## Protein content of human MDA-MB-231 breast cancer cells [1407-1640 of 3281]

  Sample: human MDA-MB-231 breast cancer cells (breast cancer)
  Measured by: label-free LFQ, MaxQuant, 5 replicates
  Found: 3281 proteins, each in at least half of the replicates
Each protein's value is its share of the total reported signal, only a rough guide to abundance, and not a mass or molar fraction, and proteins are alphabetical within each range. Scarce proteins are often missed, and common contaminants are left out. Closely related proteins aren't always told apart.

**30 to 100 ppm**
ABCD3; ABCF2; ACAA2; ACBD3; ADAR; ADPRS; AFG3L2; AGK; AHNAK2; ALDH16A1; ALDH1B1.
ALDH3A2; ANKHD1; ANKRD18B; ANLN; APRT; ARFGAP3; ARFIP1; ARMC6; ATP5PF; ATP6V1B2; ATP6V1G1.
BAG6; BOLA2; CAP2; CARM1; CASK; CAVIN2; CBFB; CCDC50; CCDC6; CD58; CDC5L.
CDCP1; CHMP1A; CHMP2A; CIAO1; CIRBP; CKB; CLIC3; CLNS1A; CLPTM1; CNPY2; COPS3.
COPS6; COX20; CRTAP; CST1; CST3; CSTF1; CTBP2; CYBRD1; DCK; DDX18; DEGS1.
DKFZp686O15119; DNAJC7; DNPH1; DRG1; DSP; DYNC1LI1; DYNLT1; EBNA1BP2; EEA1; EFL1; EGFR.
EIF2A; EIF2B3; EIF2B5; EIF4G2; ELOVL5; EML4; ENY2; ERAP1; EXOSC4; EXOSC7; EXOSC9.
FAF2; FAH; GALK1; GCLM; GNS; GPRC5A; GPS1; GRSF1; GSDME; HACD3; HAT1.
HCCS; HCFC1; HDGFL2; HLA-DRB1; HMOX2; HSPA4L; HTATSF1; IFITM3/IFITM2; IFT25; IGBP1; IGF2BP2.
IGF2R; INF2; IRF2BP2; ITPA; KCTD12; KIFBP; KLC2; LSM5; LSM7; LSM8; MESD.
METAP1; MOGS; MPST; MRPL32; MTA2; MYBBP1A; MYCBP; MYG1; MYO6; NAPA; NCAPG.
NCAPH; NCBP1; NDUFB10; NECAP2; NEDD8/MDP1; NIBAN1; NIF3L1; NIFK; NMES1; NRDC; NUP155.
NUP205; OGFR; OSBP; P4HA2; PANX1; PBDC1; PBK; PDE12; PES1; PGM3; PHF6.
PHPT1; PKN2; PLAA; PLD3; PLOD3; POGLUT3; POLE3; POLR2B; PPAN; PPCS; PPP1CB.
PPP1CC; PPP1R12A; PPP3R1; PPP6C; PPP6R3; PRKAR2A; PRKCA; PRPF4; PRPF40A; PRRC2C; PSMB9.
PURA; RAB21; RAB34; RAB5A; RAD23A; RAE1; RANBP2; RBM28; RBPJ; RCN2; RGS10.
RIC8A; RSU1; RTRAF; RUFY1; SAE1; SCAMP1; SCAMP2; SCYL1; SEC11A; SEC24C; SEH1L.
SERPINE1; SLC25A1; SMARCA5; SNX2; SON; SPR; SRSF11; STK38; SUCLG2; SUPT5H; SYAP1.
TACC3; TACSTD2; TBL2; THBS1; THOP1; THUMPD1; TIMM50; TIMM9; TIMP1; TMCO1; TRA2A.
TRIP10; TSR1; TTC1; TTC38; TUBG1/TUBG2; TXLNA; TYMS; UBTF; UBXN1; UGDH; UQCR10.
UQCRH; VAPB; VMP1; VRK1; VTA1; WDR11; WDR77; WDR82; XPNPEP1; YKT6; ZC3HAV1.
ZFPL1; ZMPSTE24; ZNF207.